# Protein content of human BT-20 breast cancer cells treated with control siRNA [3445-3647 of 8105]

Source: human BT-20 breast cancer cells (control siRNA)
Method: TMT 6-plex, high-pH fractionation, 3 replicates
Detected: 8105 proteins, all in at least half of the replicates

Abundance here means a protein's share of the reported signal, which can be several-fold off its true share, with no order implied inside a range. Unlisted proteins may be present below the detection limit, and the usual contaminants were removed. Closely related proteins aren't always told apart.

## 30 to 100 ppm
ABHD12, Lysophosphatidylserine lipase ABHD12 [Q8N2K0]
ACTR10, Actin-related protein 10 [Q9NZ32]
AFG2A, ATPase family gene 2 protein homolog A [Q8NB90]
AGO1, Protein argonaute-1 [Q9UL18]
AKT2, RAC-beta serine/threonine-protein kinase [P31751]
ALG11, GDP-Man:Man(3)GlcNAc(2)-PP-Dol alpha-1,2-mannosyltransferase [Q2TAA5]
ANAPC5, Anaphase-promoting complex subunit 5 [Q9UJX4]
ANKZF1, tRNA endonuclease ANKZF1 [Q9H8Y5]
ANP32E, Acidic leucine-rich nuclear phosphoprotein 32 family member E [Q9BTT0]
APOBEC3B, DNA dC->dU-editing enzyme APOBEC-3B [B0QYD3]
ARHGAP17, Rho GTPase-activating protein 17 [Q68EM7]
ARL6IP1, ADP-ribosylation factor-like protein 6-interacting protein 1 [Q15041]
ATAD1, Outer mitochondrial transmembrane helix translocase [Q8NBU5]
ATP2A3, Sarcoplasmic/endoplasmic reticulum calcium ATPase 3 [Q93084]
AUP1, Lipid droplet-regulating VLDL assembly factor AUP1 [Q9Y679]
BCKDHB, 2-oxoisovalerate dehydrogenase subunit beta, mitochondrial [P21953]
BID, BH3-interacting domain death agonist [P55957]
BMPR2, Bone morphogenetic protein receptor type-2 [Q13873]
BUD13, BUD13 homolog [Q9BRD0]
C1GALT1C1, C1GALT1-specific chaperone 1 [Q96EU7]
CAMSAP2, Calmodulin-regulated spectrin-associated protein 2 [Q08AD1]
CBX4, E3 SUMO-protein ligase CBX4 [O00257]
CCDC137, Coiled-coil domain-containing protein 137 [Q6PK04]
CD81, Tetraspanin [A6NMH8]
CDC42BPA, Serine/threonine-protein kinase MRCK alpha [Q5VT25]
CDK2, Cyclin-dependent kinase 2 [G3V5T9]
CLASRP, CLK4-associating serine/arginine rich protein [Q8N2M8]
CMC2, COX assembly mitochondrial protein 2 homolog [Q9NRP2]
CMTR2, Cap-specific mRNA (nucleoside-2'-O-)-methyltransferase 2 [Q8IYT2]
CNNM3, Metal transporter CNNM3 [Q8NE01]
CNOT10, CCR4-NOT transcription complex subunit 10 [Q9H9A5]
COMMD3-BMI1, Protein COMMD3-BMI1 [R4GMX3]
COX7A2, Cytochrome c oxidase subunit 7A2, mitochondrial [H0UI06]
CRK, Adapter molecule crk [P46108]
CRTAP, Cartilage-associated protein [O75718]
CSTB, Cystatin-B [P04080]
DCP1A, mRNA-decapping enzyme 1A [Q9NPI6]
DCTN4, Dynactin subunit 4 [Q9UJW0]
DCUN1D5, DCN1-like protein 5 [Q9BTE7]
DDRGK1, DDRGK domain-containing protein 1 [Q96HY6]
DDX28, Probable ATP-dependent RNA helicase DDX28 [Q9NUL7]
DDX51, ATP-dependent RNA helicase DDX51 [Q8N8A6]
DLGAP4, Disks large-associated protein 4 [Q9Y2H0]
DMTN, Dematin [Q08495]
DNAJB2, DnaJ homolog subfamily B member 2 [P25686]
DR1, Protein Dr1 [Q01658]
DTNB, Dystrobrevin beta [O60941]
DYNLL2, Dynein light chain 2, cytoplasmic [Q96FJ2]
EHBP1L1, EH domain-binding protein 1-like protein 1 [Q8N3D4]
EMC4, ER membrane protein complex subunit 4 [Q5J8M3]
EML2, Echinoderm microtubule-associated protein-like 2 [O95834]
ENY2, Transcription and mRNA export factor ENY2 [Q9NPA8]
EPB41L5, Band 4.1-like protein 5 [Q9HCM4]
EPN1, Epsin-1 [Q9Y6I3]
ERCC2, General transcription and DNA repair factor IIH helicase subunit XPD [P18074]
EXD2, Exonuclease 3'-5' domain-containing protein 2 [Q9NVH0]
FAM83B, Protein FAM83B [Q5T0W9]
FIG4, Polyphosphoinositide phosphatase [Q92562]
FNBP1, Formin-binding protein 1 [Q96RU3]
FNBP1L, Formin-binding protein 1-like [Q5T0N5]
FUT3, 3-galactosyl-N-acetylglucosaminide 4-alpha-L-fucosyltransferase FUT3 [P21217]
GALNS, N-acetylgalactosamine-6-sulfatase [P34059]
GBP2, Guanylate-binding protein 2 [P32456]
GGCX, Vitamin K-dependent gamma-carboxylase [P38435]
GGPS1, Geranylgeranyl pyrophosphate synthase [O95749]
GIT1, ARF GTPase-activating protein GIT1 [Q9Y2X7]
GLA, Alpha-galactosidase A [P06280]
GLRX3, Glutaredoxin-3 [O76003]
GMDS, GDP-mannose 4,6 dehydratase [O60547]
GMIP, GEM-interacting protein [Q9P107]
GNE, Bifunctional UDP-N-acetylglucosamine 2-epimerase/N-acetylmannosamine kinase [Q9Y223]
GPAA1, GPI-anchor transamidase component GPAA1 [O43292]
GPD1L, Glycerol-3-phosphate dehydrogenase 1-like protein [Q8N335]
GPT2, Alanine aminotransferase 2 [Q8TD30]
GPX1, Glutathione peroxidase 1 [P07203]
GPX4, Phospholipid hydroperoxide glutathione peroxidase, mitochondrial [A0A087WT12]
GRAMD1A, GRAM domain-containing protein 1A [M0QZ12]
GSDMD, Gasdermin domain containing 1, isoform CRA_d [G3V1A6]
GTF2H1, General transcription factor IIH subunit 1 [P32780]
HAGH, Hydroxyacylglutathione hydrolase, mitochondrial [Q16775]
HAUS3, HAUS augmin-like complex subunit 3 [Q68CZ6]
HINT2, Adenosine 5'-monophosphoramidase HINT2 [Q9BX68]
HMBS, Porphobilinogen deaminase [P08397]
INO80, Chromatin-remodeling ATPase INO80 [Q9ULG1]
INPPL1, Phosphatidylinositol 3,4,5-trisphosphate 5-phosphatase 2 [O15357]
INTS4, Integrator complex subunit 4 [Q96HW7]
INTS6, Integrator complex subunit 6 [Q9UL03]
IRGQ, Immunity-related GTPase family Q protein [Q8WZA9]
KDM6A, Lysine-specific demethylase 6A [A0A087X0R0]
KIF2A, Kinesin-like protein KIF2A [O00139]
KMT2B, Histone-lysine N-methyltransferase 2B [Q9UMN6]
KNSTRN, Small kinetochore-associated protein [Q9Y448]
LGMN, Legumain [Q99538]
LIMD1, LIM domain-containing protein 1 [Q9UGP4]
LRG1, Leucine-rich alpha-2-glycoprotein [P02750]
LRRC1, Leucine-rich repeat-containing protein 1 [Q9BTT6]
LRRC57, Leucine-rich repeat-containing protein 57 [Q8N9N7]
LZTFL1, Leucine zipper transcription factor-like protein 1 [Q9NQ48]
MAGED1, Melanoma-associated antigen D1 [Q9Y5V3]
MAP2K4, Dual specificity mitogen-activated protein kinase kinase 4 [P45985]
MAP7D3, MAP7 domain-containing protein 3 [Q8IWC1]
MAPK9, Mitogen-activated protein kinase 9 [P45984]
MAU2, MAU2 chromatid cohesion factor homolog [Q9Y6X3]
METTL13, eEF1A lysine and N-terminal methyltransferase [Q8N6R0]
MMAB, Corrinoid adenosyltransferase MMAB [Q96EY8]
MRPL20, Large ribosomal subunit protein bL20m [Q9BYC9]
MST1R, Macrophage-stimulating protein receptor [Q04912]
MTMR2, Phosphatidylinositol-3,5-bisphosphate 3-phosphatase MTMR2 [Q13614]
NAA16, N-alpha-acetyltransferase 16, NatA auxiliary subunit [Q6N069]
NAV1, Neuron navigator 1 [Q8NEY1]
NCAPG2, Condensin-2 complex subunit G2 [Q86XI2]
NDUFA6, NADH dehydrogenase [ubiquinone] 1 alpha subcomplex subunit 6 [P56556]
NDUFAF1, Complex I intermediate-associated protein 30, mitochondrial [Q9Y375]
NFS1, Cysteine desulfurase [Q9Y697]
NFYC, Nuclear transcription factor Y subunit gamma [Q13952]
NHERF2, Na(+)/H(+) exchange regulatory cofactor NHE-RF2 [Q15599]
NIPSNAP3A, Protein NipSnap homolog 3A [Q9UFN0]
NIT1, Deaminated glutathione amidase [Q86X76]
NMRAL1, NmrA-like family domain-containing protein 1 [Q9HBL8]
NRBP1, Nuclear receptor-binding protein [Q9UHY1]
NSUN4, 5-cytosine rRNA methyltransferase NSUN4 [Q96CB9]
NUDT3, Diphosphoinositol polyphosphate phosphohydrolase 1 [O95989]
NUP43, Nucleoporin Nup43 [Q8NFH3]
PARP12, Protein mono-ADP-ribosyltransferase PARP12 [Q9H0J9]
PAWR, PRKC apoptosis WT1 regulator protein [Q96IZ0]
PAXIP1, PAX-interacting protein 1 [Q6ZW49]
PCYT2, Ethanolamine-phosphate cytidylyltransferase [Q99447]
PEX11B, Peroxisomal membrane protein 11B [O96011]
PEX13, Peroxisomal membrane protein PEX13 [Q92968]
PHC3, Polyhomeotic-like protein 3 [Q8NDX5]
PIK3CA, Phosphatidylinositol 4,5-bisphosphate 3-kinase catalytic subunit alpha isoform [P42336]
PLPBP, Pyridoxal phosphate homeostasis protein [O94903]
PLPP3, Phospholipid phosphatase 3 [O14495]
PNKP, Bifunctional polynucleotide phosphatase/kinase [Q96T60]
PNPLA8, Calcium-independent phospholipase A2-gamma [Q9NP80]
POLD3, DNA polymerase delta subunit 3 [Q15054]
PPIL1, Peptidyl-prolyl cis-trans isomerase-like 1 [Q9Y3C6]
PPIP5K2, Inositol hexakisphosphate and diphosphoinositol-pentakisphosphate kinase 2 [A0A087WZV0]
PPP1R2, Protein phosphatase inhibitor 2 [P41236]
PPP4C, Serine/threonine-protein phosphatase 4 catalytic subunit [P60510]
PPP4R1, Serine/threonine-protein phosphatase 4 regulatory subunit 1 [Q8TF05]
PRCC, Proline-rich protein PRCC [Q92733]
PROM2, Prominin-2 [Q8N271]
PTPN2, Tyrosine-protein phosphatase non-receptor type 2 [P17706]
PTRHD1, Putative peptidyl-tRNA hydrolase PTRHD1 [Q6GMV3]
PUM2, Pumilio homolog 2 [Q8TB72]
QSOX2, Sulfhydryl oxidase 2 [Q6ZRP7]
RAB9A, Ras-related protein Rab-9A [P51151]
RABL3, Rab-like protein 3 [Q5HYI8]
RALGAPB, Ral GTPase-activating protein subunit beta [Q86X10]
RASA1, Ras GTPase-activating protein 1 [P20936]
REL, Proto-oncogene c-Rel [Q04864]
REPS1, RalBP1-associated Eps domain-containing protein 1 [Q96D71]
RHPN2, Rhophilin-2 [Q8IUC4]
RING1, E3 ubiquitin-protein ligase RING1 [Q06587]
RNF169, E3 ubiquitin-protein ligase RNF169 [Q8NCN4]
RNF214, RING finger protein 214 [Q8ND24]
RPA2, Replication protein A 32 kDa subunit [P15927]
RTCA, RNA 3'-terminal phosphate cyclase [O00442]
RTKN, Rhotekin [Q9BST9]
SAPCD2, Suppressor APC domain-containing protein 2 [Q86UD0]
SBF2, Myotubularin-related protein 13 [Q86WG5]
SDC1, Syndecan-1 [P18827]
SEMA4B, Semaphorin-4B [Q9NPR2]
SLC25A19, Mitochondrial thiamine pyrophosphate carrier [Q9HC21]
SLC25A4, ADP/ATP translocase 1 [P12235]
SMAP1, Stromal membrane-associated protein 1 [Q8IYB5]
SNAP29, Synaptosomal-associated protein 29 [O95721]
SNRPD1, Small nuclear ribonucleoprotein Sm D1 [P62314]
SP3, Transcription factor Sp3 [Q02447]
SPCS1, Signal peptidase complex subunit 1 [Q9Y6A9]
SPG21, Maspardin [Q9NZD8]
SRM, Spermidine synthase [P19623]
STX4, Syntaxin-4 [Q12846]
STXBP1, Syntaxin-binding protein 1 [P61764]
TBC1D2B, TBC1 domain family member 2B [Q9UPU7]
TBCC, Tubulin-specific chaperone C [Q15814]
TEP1, Telomerase protein component 1 [Q99973]
TINAGL1, Tubulointerstitial nephritis antigen-like [Q9GZM7]
TLE3, Transducin-like enhancer protein 3 [H0YL70]
TMA7, Translation machinery-associated protein 7 [Q9Y2S6]
TMEM11, Transmembrane protein 11, mitochondrial [P17152]
TMEM126A, Transmembrane protein 126A [Q9H061]
TMEM30A, Cell cycle control protein 50A [Q9NV96]
TNK1, Non-receptor tyrosine-protein kinase TNK1 [Q13470]
TOM1L1, TOM1-like protein 1 [O75674]
TOPBP1, DNA topoisomerase 2-binding protein 1 [Q92547]
TRIM56, E3 ubiquitin-protein ligase TRIM56 [Q9BRZ2]
TRMT5, tRNA (guanine(37)-N(1))-methyltransferase [Q32P41]
TTC7A, Tetratricopeptide repeat protein 7A [Q9ULT0]
TXN2, Thioredoxin, mitochondrial [Q99757]
UQCRH, Cytochrome b-c1 complex subunit 6, mitochondrial [P07919]
VAMP3, Vesicle-associated membrane protein 3 [Q15836]
VLDLR, Very low-density lipoprotein receptor [P98155]
VPS25, Vacuolar protein-sorting-associated protein 25 [Q9BRG1]
VRK2, Serine/threonine-protein kinase VRK2 [Q86Y07]
WASL, Actin nucleation-promoting factor WASL [O00401]
WDFY3, WD repeat and FYVE domain-containing protein 3 [Q8IZQ1]
WDR59, GATOR2 complex protein WDR59 [Q6PJI9]
WWOX, WW domain-containing oxidoreductase [Q9NZC7]
YAP1, Transcriptional coactivator YAP1 [P46937]
YEATS4, YEATS domain-containing protein 4 [O95619]
YTHDC1, YTH domain-containing protein 1 [Q96MU7]